ligA (DNA ligase) in Clostridioides difficile

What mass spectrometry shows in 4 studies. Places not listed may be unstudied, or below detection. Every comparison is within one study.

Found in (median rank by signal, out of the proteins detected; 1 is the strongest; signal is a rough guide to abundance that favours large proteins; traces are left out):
  spores  #660 of 1100 (1 study)
  cultured cells (Clostridioides difficile with Agathobacter rectalis)  #870 of 1700 (1 study)
  cultured cells  #980 of 1700 (2 studies, 900 to 1100)

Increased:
  spores of Clostridioides difficile 630 vs vegetative cells of Clostridioides difficile 630 grown in culture | spores vs vegetative cells | 4.2-fold (n=3)